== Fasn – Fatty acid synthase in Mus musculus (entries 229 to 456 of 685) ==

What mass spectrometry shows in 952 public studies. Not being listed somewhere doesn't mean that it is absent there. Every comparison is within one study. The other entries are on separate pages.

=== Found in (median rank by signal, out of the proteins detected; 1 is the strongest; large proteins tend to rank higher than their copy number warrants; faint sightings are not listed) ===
- cortical cultures	#390 of 2700 (2 studies, 120 to 660)
- 3T3-L1 adipocytes	#420 of 3000 (1 study)
- small intestine epithelium	#510 of 4200 (2 studies, 340 to 690)
- Purkinje cells	#400 of 2600 (1 study)
- nucleus accumbens	#330 of 1700 (4 studies, 270 to 790)
- tear fluid	#290 of 1300 (2 studies, 270 to 310)
- blood basophils	#490 of 3700 (1 study)
- monocytic MDSCs	#350 of 1900 (1 study)
- GT1-7 cells	#500 of 3700 (1 study)
- bone marrow-derived macrophages	#490 of 3600 (13 studies, middle half 160 to 660)
- caudate putamen	#320 of 1500 (1 study)
- hematopoietic progenitor cells	#700 of 6600 (1 study)
- B cells	#670 of 6000 (3 studies, 42 to 720)
- Hepa 1-6 cells	#760 of 7800 (1 study)
- retina	#480 of 3100 (15 studies, middle half 230 to 990)
- C2C12 myoblasts	#360 of 1700 (1 study)
- mammary tumor cells	#460 of 2800 (2 studies, 100 to 820)
- bronchoalveolar lavage fluid	#380 of 1900 (2 studies, 77 to 680)
- cornea (Mus musculus with Homo sapiens)	#250 of 830 (1 study)
- saliva	#460 of 2700 (1 study)
- cochlea	#320 of 1300 (1 study)
- pancreas	#620 of 4800 (4 studies, 12 to 1000)
- nucleus pulposus	#590 of 4300 (1 study)
- colon secretory progenitor cells	#300 of 1100 (1 study)
- Hoxb8-derived neutrophils	#580 of 3900 (1 study)
- J774A.1 cells (Mus musculus with Mycobacterium smegmatis)	#190 of 430 (1 study)
- peritoneal mast cells	#640 of 4700 (1 study)
- bone marrow inflammatory monocytes	#770 of 6700 (1 study)
- leukemia stem cells	#750 of 6100 (2 studies, 530 to 970)
- hematopoietic stem cells	#680 of 4900 (2 studies, 350 to 1000)
- quadriceps muscle	#540 of 3100 (3 studies, 320 to 1300)
- left atrium	#710 of 5300 (2 studies, 680 to 750)
- pancreatic epithelial cells	#720 of 5400 (1 study)
- kidney	#670 of 4600 (27 studies, middle half 290 to 1200)
- dentate gyrus	#630 of 3800 (2 studies, 510 to 740)
- inhibitory forebrain neurons	#630 of 3800 (1 study)
- jejunum	#690 of 4500 (4 studies, 440 to 840)
- cornea	#330 of 1000 (2 studies, 240 to 420)
- bone marrow neutrophils	#670 of 4000 (3 studies, 500 to 1900)
- bone marrow-derived macrophages (Mus musculus with Mycobacterium avium)	#500 of 2100 (1 study)
- soleus muscle	#700 of 4200 (7 studies, 240 to 1500)
- heart left ventricle	#740 of 4600 (4 studies, 360 to 2500)
- cerebellum	#660 of 3600 (11 studies, middle half 420 to 880)
- muscle stem cells	#850 of 5900 (2 studies, 610 to 1100)
- motor cortex	#510 of 2100 (1 study)
- LSK hematopoietic stem and progenitor cells	#440 of 1500 (1 study)
- splenic CD4+ T cells	#470 of 1700 (1 study)
- peritoneal exudate cells	#780 of 4700 (1 study)
- mini-oocytes	#880 of 6000 (1 study)
- hippocampal CA pyramidal cell layer	#700 of 3800 (1 study)
- forebrain excitatory neurons	#780 of 4700 (1 study)
- macrophages	#850 of 5500 (2 studies, 740 to 970)
- Hoxb8-derived macrophages	#840 of 5100 (2 studies, 650 to 1000)
- C2C12 myotubes	#710 of 3700 (4 studies, 270 to 870)
- intestinal smooth muscle	#370 of 960 (1 study)
- intestinal epithelial cells	#1000 of 7300 (1 study)
- prostate	#670 of 3100 (2 studies, 230 to 1100)
- bone marrow stromal cells	#340 of 800 (1 study)
- frontal cortex	#800 of 4200 (3 studies, 780 to 980)
- spinal cord macrophages	#1200 of 8400 (1 study)
- intestinal crypts	#830 of 3800 (2 studies, 780 to 890)
- ileum (Mus musculus with Schistosoma mansoni)	#450 of 1100 (1 study)
- cardiac outflow tract	#1100 of 6200 (1 study)
- round spermatids	#1100 of 6100 (2 studies, 590 to 1600)
- tendon	#770 of 3000 (2 studies, 120 to 1400)
- glomeruli	#1400 of 9700 (1 study)
- colon tuft cells	#410 of 830 (1 study)
- dentate gyrus granule cell layer	#870 of 3700 (1 study)
- osteoclasts	#860 of 3400 (1 study)
- middle cerebral artery	#480 of 1100 (1 study)
- blood myeloid cells	#1200 of 6000 (1 study)
- embryo	#1200 of 5400 (2 studies, 72 to 2200)
- pre-B cells	#880 of 3000 (2 studies, 100 to 1700)
- blood plasma	#500 of 960 (6 studies, 220 to 780)
- muscle-tendon junction	#970 of 3400 (1 study)
- intestinal villus	#540 of 1000 (1 study)
- intestinal crypt (Paneth cell-enriched)	#530 of 1000 (1 study)
- pelvis	#1400 of 6100 (1 study)
- cortical GFP-negative cells	#1100 of 3900 (2 studies, 1000 to 1200)
- lung endothelial cells	#530 of 900 (1 study)
- forearm bone	#1400 of 6400 (1 study)
- skeletal muscle	#1000 of 3300 (15 studies, middle half 480 to 1400)
- trachea	#660 of 1300 (1 study)
- small mesenteric artery	#600 of 1100 (1 study)
- calvaria	#1200 of 4600 (1 study)
- cultured microglia	#1700 of 7000 (1 study)
- ascites	#780 of 1500 (2 studies, 640 to 930)
- full-grown oocytes	#1300 of 3800 (2 studies, 1000 to 1500)
- marginal zone B cells	#1500 of 4900 (1 study)
- splenic marginal zone B cells	#1500 of 4900 (1 study)
- morula	#1000 of 2400 (4 studies, 660 to 2100)
- 8-cell embryo	#1000 of 2400 (3 studies, 820 to 1500)
- femur	#1700 of 6200 (1 study)
- cerebrospinal fluid	#970 of 2000 (2 studies, 680 to 1300)
- heart	#1400 of 4200 (23 studies, middle half 470 to 2100)
- urine	#1000 of 2000 (1 study)
- brain endothelial cells	#1600 of 4900 (4 studies, 950 to 2500)
- blastocyst	#1500 of 4300 (4 studies, 980 to 1800)
- kidney glomerulus	#2200 of 8800 (1 study)
- aortic root	#1200 of 2400 (1 study)
- gastrocnemius muscle	#1300 of 3100 (6 studies, 260 to 2000)
- peritoneal macrophages	#2100 of 6800 (1 study)
- abscess interface (Mus musculus with Staphylococcus aureus)	#1200 of 2200 (1 study)
- oocytes	#1500 of 2800 (4 studies, 870 to 1800)
- kidney tubules	#2200 of 6100 (2 studies, 1900 to 2400)
- flexor digitorum brevis muscle	#1200 of 1700 (1 study)
- right ventricle	#2000 of 4800 (4 studies, 1200 to 3200)
- late 2-cell embryo	#2100 of 5200 (2 studies, 2000 to 2200)
- glomerulus	#1900 of 4200 (3 studies, 1000 to 2000)
- cerebral microvessels	#1400 of 2300 (1 study)
- splenic red pulp macrophages	#2400 of 6400 (1 study)
- 2-cell embryo	#1500 of 2200 (1 study)
- microglia	#2300 of 5200 (9 studies, middle half 1100 to 2800)
- glomerular endothelial cells	#2000 of 4000 (1 study)
- pancreatic ductal adenocarcinoma xenograft (Homo sapiens with Mus musculus)	#1700 of 2800 (1 study)
- cardiomyocytes	#2500 of 5800 (2 studies, 2000 to 3000)
- MII oocytes	#2400 of 5200 (3 studies, 1400 to 2400)
- late 1-cell embryo	#2400 of 5200 (2 studies, 2300 to 2600)
- oocytes and preimplantation embryos	#1700 of 2600 (1 study)
- 1-cell embryo	#1700 of 2500 (1 study)
- mesangial cells	#2000 of 3500 (1 study)
- left ventricle	#3000 of 4900 (3 studies, 1800 to 3200)
- liver-recruited macrophages	#2900 of 4600 (1 study)

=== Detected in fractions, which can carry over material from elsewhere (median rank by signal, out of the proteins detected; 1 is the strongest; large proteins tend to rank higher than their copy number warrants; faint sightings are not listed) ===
- small intestine, extracellular vesicles	#1 of 900 (1 study)
- liver, extracellular vesicles	#10 of 1400 (1 study)
- liver, post-nuclear supernatant	#21 of 3800 (1 study)
- SCLC cells, extracellular vesicles	#22 of 2300 (1 study)
- brain endothelial cells, extracellular vesicles	#33 of 4900 (1 study)
- liver, cytoplasm	#41 of 6600 (1 study)
- dermal microvascular endothelial cells, extracellular vesicles	#31 of 3300 (1 study)
- embryonic stem cells, nucleus	#35 of 4200 (1 study)
- primary myoblasts, cytoplasm	#36 of 3800 (1 study)
- 4T1 cells, extracellular vesicles	#21 of 1100 (1 study)
- MIN6 cells, extracellular vesicles	#21 of 1100 (1 study)
- liver, nuclear extract	#54 of 6500 (1 study)
- T-cell blasts, exosomes	#38 of 3100 (1 study)
- MH-S cells, extracellular vesicles	#46 of 4300 (1 study)
- embryonic stem cells, cytosol	#45 of 3300 (1 study)
- thymus, ribosomes	#12 of 230 (1 study)
- embryonic fibroblasts, cytoplasm	#40 of 2000 (1 study)
- pancreatic cancer cells, culture medium	#50 of 2800 (1 study)
- lung, integral membranes	#52 of 2200 (1 study)
- TKE2 cells, extracellular vesicles	#41 of 1200 (1 study)
- pancreas, soluble fraction	#76 of 4000 (1 study)
- liver, membranes	#74 of 3500 (1 study)
- epiblast stem cells, chromatin	#82 of 4000 (1 study)
- brain, synaptic vesicles	#74 of 3100 (1 study)
- AML12 cells, extracellular vesicles	#21 of 240 (1 study)
- brain, membranes	#87 of 3900 (3 studies, 70 to 920)
- lung, nuclear extract	#120 of 7400 (1 study)
- 4T1 cells, small extracellular vesicles	#84 of 3300 (2 studies, 56 to 110)
- cortical cultures, culture medium (Mus musculus with Human alphaherpesvirus 1)	#77 of 2600 (1 study)
- lung, soluble fraction	#68 of 1900 (1 study)
- skeletal muscle, integral membranes	#53 of 1100 (1 study)
- 9091 pancreatic cancer cells, culture medium	#84 of 2700 (1 study)
- pancreatic cancer cells, cell surface	#39 of 590 (1 study)
- urinary bladder, integral membranes	#69 of 1800 (1 study)
- neocortex, 80S ribosomes	#77 of 2200 (1 study)
- intestinal organoids, mitochondria	#86 of 2700 (1 study)
- bone marrow c-Kit+ cells, culture medium	#55 of 1000 (1 study)
- primary hepatocytes, culture medium	#91 of 2900 (1 study)
- spinal cord, insoluble fraction	#120 of 3800 (1 study)
- MC38 cells, culture medium	#82 of 1800 (1 study)
- gonadal white adipocytes, culture medium	#160 of 6900 (1 study)
- cortical cultures, culture medium	#99 of 2500 (1 study)
- Tm1 cells, culture medium	#63 of 940 (1 study)
- cortical neuron neurites, neurites	#150 of 4500 (1 study)
- cytotoxic T cells, extracellular vesicles	#74 of 1100 (2 studies, 24 to 120)
- early differentiated embryonic stem cells, chromatin	#150 of 4200 (1 study)
- embryonic fibroblasts, membranes	#140 of 3700 (1 study)
- brain, synaptoneurosomes	#150 of 4300 (1 study)
- cancer-associated fibroblasts, culture medium	#140 of 3400 (1 study)
- brown adipose tissue, mitochondria	#79 of 1100 (7 studies, 7 to 190)
- T-cell blasts, T-cell immunological synaptosomes	#140 of 3300 (1 study)
- hippocampus, FACS-sorted mossy fiber synaptosomes	#120 of 2400 (1 study)
- intestine, integral membranes	#110 of 1900 (1 study)
- small intestinal epithelial cells, cytosol	#180 of 4900 (1 study)
- iKras PDAC cells, OOPS organic phase	#130 of 2600 (1 study)
- primary hepatocytes, insoluble fraction	#120 of 2200 (1 study)
- cortical neurons, axons	#90 of 1100 (1 study)
- skeletal muscle, cytosol	#100 of 1500 (1 study)
- 8661 pancreatic cancer cells, culture medium	#140 of 2600 (1 study)
- mesothelial cells, cytosol	#180 of 4200 (1 study)
- astrocytes, culture medium	#160 of 3400 (1 study)
- neocortex, polysomes	#120 of 2000 (1 study)
- RAW264.7 osteoclast-like cells, extracellular vesicles	#68 of 610 (1 study)
- liver, extracellular matrix	#150 of 2800 (1 study)
- Melan-a cells, culture medium	#84 of 850 (1 study)
- 4T1 cells, big extracellular vesicles	#73 of 620 (1 study)
- cerebral cortex, synaptoneurosomes	#220 of 5500 (2 studies, 86 to 360)
- lung, insoluble fraction	#140 of 2000 (1 study)
- cortical neurons, membranes	#140 of 1900 (1 study)
- C2C12 cells, cytoplasm	#270 of 6900 (1 study)
- hepatic stellate cells, cytosol	#180 of 3100 (1 study)
- hepatocytes, culture medium	#120 of 1400 (1 study)
- bronchoalveolar lavage fluid, extracellular vesicles	#56 of 280 (2 studies, 54 to 58)
- gastrocnemius muscle, soluble fraction	#230 of 4300 (1 study)
- cytotoxic T cells, culture medium	#120 of 1000 (1 study)
- spleen, integral membranes	#170 of 2200 (1 study)
- bone marrow, cytoplasm	#340 of 7300 (1 study)
- frontal cortex, synaptosomes	#220 of 3000 (1 study)
- liver, ribosomes	#67 of 280 (1 study)
- MIN6 cells, culture medium	#140 of 1100 (1 study)
- heart, integral membranes	#140 of 1100 (1 study)
- hippocampus, cytosol	#360 of 7800 (1 study)
- kidney, integral membranes	#180 of 1700 (1 study)
- heart, membranes	#300 of 4900 (1 study)
- brain, extracellular vesicles	#200 of 2100 (3 studies, 43 to 1000)
- M1 myeloid leukemia cells, cell surface	#120 of 800 (1 study)
- liver, nucleus	#230 of 2800 (1 study)
- brain endothelial cells, culture medium	#200 of 2000 (1 study)
- placenta, extracellular vesicles	#160 of 1200 (1 study)
- striatum synaptosomes, synaptosomes	#230 of 2500 (1 study)
- RAW264.7 cells, phagosomes	#250 of 2800 (1 study)
- pancreatic cancer cell lines, culture medium	#130 of 650 (1 study)
- cortical neuron soma, soma	#380 of 5800 (1 study)
- MC3T3-E1 cells, matrix vesicles	#210 of 1600 (1 study)
- synaptosomes	#250 of 2300 (2 studies, 240 to 260)
- cerebral cortex, cytosol	#480 of 8200 (1 study)
- cerebral cortex, synaptosomes	#420 of 6400 (2 studies, 180 to 670)
- retina outer nuclear layer, outer nuclear layer	#300 of 3200 (1 study)
- adipocytes, extracellular vesicles	#230 of 1800 (1 study)
- bone marrow-derived macrophages, culture medium	#190 of 1200 (1 study)
- stem cells, chromatin	#380 of 4300 (1 study)
- forebrain, integral membranes	#260 of 1900 (1 study)
- C2C12 myotubes, culture medium	#210 of 1200 (1 study)
- lung, extracellular vesicles	#310 of 2600 (1 study)
- testis, 80S ribosomes	#220 of 1400 (1 study)